## XENTR_v90026147mg (Alpha-2-macroglobulin-like) in Xenopus tropicalis

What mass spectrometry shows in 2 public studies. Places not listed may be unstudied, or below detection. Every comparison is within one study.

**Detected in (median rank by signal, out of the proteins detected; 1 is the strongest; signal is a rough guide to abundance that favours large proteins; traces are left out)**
toe tip with claw: rank 1100 of 2100 (1 study)

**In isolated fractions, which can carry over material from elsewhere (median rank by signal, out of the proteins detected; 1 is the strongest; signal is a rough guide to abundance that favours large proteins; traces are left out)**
skin, stratum corneum: rank 33 of 1200 (1 study)

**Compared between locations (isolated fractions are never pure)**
Xenopus tropicalis; clawed inner toe tips vs back skin: 4.3x higher (n=3)